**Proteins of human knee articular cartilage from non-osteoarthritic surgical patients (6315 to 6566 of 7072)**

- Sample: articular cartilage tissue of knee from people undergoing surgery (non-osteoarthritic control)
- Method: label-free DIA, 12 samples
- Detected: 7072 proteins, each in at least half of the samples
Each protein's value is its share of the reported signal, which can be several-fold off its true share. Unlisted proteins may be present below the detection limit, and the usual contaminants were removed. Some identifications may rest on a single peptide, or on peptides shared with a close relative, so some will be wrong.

6315. MED14; 2.8 ppm
6316. PHC3; 2.8 ppm
6317. PIK3CD; 2.8 ppm
6318. PLEKHF2; 2.8 ppm
6319. TIAM1; 2.8 ppm
6320. NIPBL; 2.8 ppm
6321. ARHGAP24; 2.8 ppm
6322. SAP30; 2.7 ppm
6323. PTPRK; 2.7 ppm
6324. RANBP10; 2.7 ppm
6325. RALBP1; 2.7 ppm
6326. GTF2E2; 2.7 ppm
6327. LIG4; 2.7 ppm
6328. CD180; 2.7 ppm
6329. KIFAP3; 2.7 ppm
6330. MRPS14; 2.7 ppm
6331. RBM15; 2.7 ppm
6332. TMEM175; 2.7 ppm
6333. ST6GAL1; 2.7 ppm
6334. GPSM3; 2.7 ppm
6335. CBLB; 2.7 ppm
6336. MDC1; 2.7 ppm
6337. DPH1; 2.7 ppm
6338. SCAF11; 2.7 ppm
6339. MRFAP1; 2.6 ppm
6340. AFG1L; 2.6 ppm
6341. ODF2; 2.6 ppm
6342. ZHX2; 2.6 ppm
6343. ERMAP; 2.6 ppm
6344. GEMIN4; 2.6 ppm
6345. LRRC14; 2.6 ppm
6346. SLC25A51; 2.6 ppm
6347. MICALL2; 2.6 ppm
6348. MAP3K5; 2.6 ppm
6349. NOL6; 2.6 ppm
6350. ST3GAL1; 2.6 ppm
6351. DHX32; 2.6 ppm
6352. RBM47; 2.6 ppm
6353. ACSM5; 2.6 ppm
6354. PCSK6; 2.6 ppm
6355. F8A1; 2.6 ppm
6356. APH1B; 2.6 ppm
6357. SLC40A1; 2.6 ppm
6358. L2HGDH; 2.6 ppm
6359. TEP1; 2.6 ppm
6360. C19orf25; 2.6 ppm
6361. UTP6; 2.6 ppm
6362. MOCS1; 2.6 ppm
6363. NHLRC3; 2.6 ppm
6364. RIPK3; 2.6 ppm
6365. BCL2L2; 2.6 ppm
6366. DAPK1; 2.5 ppm
6367. HGH1; 2.5 ppm
6368. MAP4K5; 2.5 ppm
6369. OTUD4; 2.5 ppm
6370. MIDEAS; 2.5 ppm
6371. ALKBH5; 2.5 ppm
6372. METTL9; 2.5 ppm
6373. GFOD2; 2.5 ppm
6374. SNX11; 2.5 ppm
6375. CYP2S1; 2.5 ppm
6376. EED; 2.5 ppm
6377. NCOA7; 2.5 ppm
6378. CNOT6L; 2.5 ppm
6379. RFX5; 2.5 ppm
6380. PLCD3; 2.5 ppm
6381. GDPD5; 2.5 ppm
6382. ITPKB; 2.5 ppm
6383. SEC14L4; 2.5 ppm
6384. ZNF384; 2.5 ppm
6385. ZC3H7B; 2.5 ppm
6386. MRPL27; 2.5 ppm
6387. POLR1B; 2.5 ppm
6388. TBC1D8B; 2.5 ppm
6389. GATB; 2.5 ppm
6390. BIRC6; 2.5 ppm
6391. ACTR3B; 2.5 ppm
6392. POLR3B; 2.5 ppm
6393. ATP5PF; 2.5 ppm
6394. EXOSC5; 2.5 ppm
6395. ANKRD13D; 2.5 ppm
6396. MICAL3; 2.5 ppm
6397. SPAST; 2.5 ppm
6398. PLS1; 2.5 ppm
6399. LATS1; 2.5 ppm
6400. DEGS1; 2.5 ppm
6401. KYAT1; 2.5 ppm
6402. CASP10; 2.5 ppm
6403. CREBBP; 2.5 ppm
6404. RCOR1; 2.4 ppm
6405. TAF6; 2.4 ppm
6406. NECAP1; 2.4 ppm
6407. FAT3; 2.4 ppm
6408. GPAT4; 2.4 ppm
6409. TANK; 2.4 ppm
6410. HERPUD1; 2.4 ppm
6411. INTS5; 2.4 ppm
6412. MCC; 2.4 ppm
6413. ABCC4; 2.4 ppm
6414. NR2C2AP; 2.4 ppm
6415. GIPC3; 2.4 ppm
6416. WDR47; 2.4 ppm
6417. TMEM94; 2.4 ppm
6418. TTL; 2.4 ppm
6419. TTC7A; 2.4 ppm
6420. RFTN2; 2.4 ppm
6421. PLEKHM2; 2.4 ppm
6422. ARNT; 2.4 ppm
6423. PRKCI; 2.4 ppm
6424. RNF149; 2.4 ppm
6425. MRPL33; 2.4 ppm
6426. HBM; 2.4 ppm
6427. EXOG; 2.4 ppm
6428. GSK3A; 2.4 ppm
6429. LYST; 2.4 ppm
6430. SAP30BP; 2.4 ppm
6431. RAB11FIP1; 2.4 ppm
6432. NFKBIB; 2.4 ppm
6433. CETN3; 2.4 ppm
6434. IRAK1; 2.4 ppm
6435. DAP; 2.4 ppm
6436. EIF4EBP1; 2.4 ppm
6437. DYNC2LI1; 2.4 ppm
6438. SPRYD3; 2.3 ppm
6439. SLC25A25; 2.3 ppm
6440. DDX47; 2.3 ppm
6441. MED24; 2.3 ppm
6442. RCSD1; 2.3 ppm
6443. TASOR; 2.3 ppm
6444. CHURC1; 2.3 ppm
6445. P4HTM; 2.3 ppm
6446. RPP38; 2.3 ppm
6447. KLB; 2.3 ppm
6448. CEBPD; 2.3 ppm
6449. MTX3; 2.3 ppm
6450. RASGRP2; 2.3 ppm
6451. SH2B1; 2.3 ppm
6452. SYDE1; 2.3 ppm
6453. EBF3; 2.3 ppm
6454. VANGL1; 2.3 ppm
6455. SHANK3; 2.3 ppm
6456. CNOT10; 2.3 ppm
6457. FIP1L1; 2.3 ppm
6458. SGF29; 2.3 ppm
6459. SLC49A4; 2.3 ppm
6460. RTF2; 2.3 ppm
6461. TDRKH; 2.3 ppm
6462. MERTK; 2.3 ppm
6463. SMARCC1; 2.3 ppm
6464. RBM19; 2.3 ppm
6465. TOR3A; 2.3 ppm
6466. MLXIPL; 2.3 ppm
6467. SPG11; 2.3 ppm
6468. TEAD1; 2.3 ppm
6469. UHRF2; 2.3 ppm
6470. DNMT3A; 2.3 ppm
6471. ZDHHC5; 2.3 ppm
6472. DHPS; 2.2 ppm
6473. UBR5; 2.2 ppm
6474. NF1; 2.2 ppm
6475. LRRC32; 2.2 ppm
6476. ARHGAP30; 2.2 ppm
6477. IMP4; 2.2 ppm
6478. GBP4; 2.2 ppm
6479. DDX56; 2.2 ppm
6480. PEX5; 2.2 ppm
6481. ADGRL1; 2.2 ppm
6482. UNC13D; 2.2 ppm
6483. RASA2; 2.2 ppm
6484. NHSL2; 2.2 ppm
6485. DENND4B; 2.2 ppm
6486. METTL15; 2.2 ppm
6487. EFCAB14; 2.2 ppm
6488. SLC39A11; 2.2 ppm
6489. STEAP1; 2.2 ppm
6490. STRN4; 2.2 ppm
6491. COL27A1; 2.2 ppm
6492. ACOX2; 2.2 ppm
6493. VAMP4; 2.2 ppm
6494. TRIM65; 2.2 ppm
6495. ARHGAP6; 2.2 ppm
6496. TM2D3; 2.2 ppm
6497. TMEM259; 2.2 ppm
6498. IGHV4-38-2; 2.2 ppm
6499. SLC36A2; 2.2 ppm
6500. SMNDC1; 2.2 ppm
6501. MTMR3; 2.2 ppm
6502. ITGA8; 2.2 ppm
6503. HLCS; 2.2 ppm
6504. CD48; 2.2 ppm
6505. KLHL9; 2.2 ppm
6506. SLC7A10; 2.2 ppm
6507. RPF1; 2.2 ppm
6508. DMGDH; 2.2 ppm
6509. MICU2; 2.2 ppm
6510. ORC4; 2.2 ppm
6511. PARD6G; 2.2 ppm
6512. IFIH1; 2.2 ppm
6513. TANC1; 2.2 ppm
6514. ZSWIM8; 2.1 ppm
6515. PARL; 2.1 ppm
6516. NFYA; 2.1 ppm
6517. PPP1R11; 2.1 ppm
6518. MON1B; 2.1 ppm
6519. NOSIP; 2.1 ppm
6520. CEP250; 2.1 ppm
6521. TMEM260; 2.1 ppm
6522. DCTPP1; 2.1 ppm
6523. ABHD13; 2.1 ppm
6524. ENTPD5; 2.1 ppm
6525. REPS1; 2.1 ppm
6526. PTPN14; 2.1 ppm
6527. BLTP3B; 2.1 ppm
6528. PIK3CG; 2.1 ppm
6529. INHBC; 2.1 ppm
6530. GTF3C2; 2.1 ppm
6531. SLC35E1; 2.1 ppm
6532. INTS7; 2.1 ppm
6533. KPTN; 2.1 ppm
6534. TMEM132C; 2.1 ppm
6535. NAA16; 2.1 ppm
6536. INTS6; 2.1 ppm
6537. UBE3B; 2.1 ppm
6538. HECW2; 2.1 ppm
6539. DSTYK; 2.1 ppm
6540. MTA3; 2.1 ppm
6541. SMC6; 2.1 ppm
6542. ZC3H4; 2.1 ppm
6543. TMCO3; 2.1 ppm
6544. HOOK2; 2.1 ppm
6545. FIG4; 2.1 ppm
6546. ERCC5; 2.1 ppm
6547. FASTKD2; 2.1 ppm
6548. GNPTAB; 2.1 ppm
6549. TAF5; 2 ppm
6550. PI4KB; 2 ppm
6551. UBL3; 2 ppm
6552. MED1; 2 ppm
6553. TUT7; 2 ppm
6554. MAZ; 2 ppm
6555. AKAP9; 2 ppm
6556. IREB2; 2 ppm
6557. LTBP3; 2 ppm
6558. USP40; 2 ppm
6559. PPP1R10; 2 ppm
6560. NTM; 2 ppm
6561. BLTP2; 2 ppm
6562. YEATS4; 2 ppm
6563. DENND4A; 2 ppm
6564. PRR14; 2 ppm
6565. NAA30; 2 ppm
6566. ADGRF5; 2 ppm